Title: U8 snoRNA-decapping enzyme (nudt16), Xenopus laevis [Q6TEC1]

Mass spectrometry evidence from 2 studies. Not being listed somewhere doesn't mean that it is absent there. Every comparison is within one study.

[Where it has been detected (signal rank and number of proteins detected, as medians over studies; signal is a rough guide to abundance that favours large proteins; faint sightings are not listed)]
• oocytes  no. 810 of 5100 (1 study)

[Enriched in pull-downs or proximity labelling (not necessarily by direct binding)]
• immunoprecipitates from size-exclusion void fractions of formaldehyde-crosslinked stage II Xenopus laevis oocyte lysate | hnRNP antibody IP vs control IgG IP | 9.7-fold (n=4)
• immunoprecipitates from size-exclusion void fractions of formaldehyde-crosslinked stage II Xenopus laevis oocyte lysate | Staufen antibody IP vs control IgG IP | 10-fold (n=4)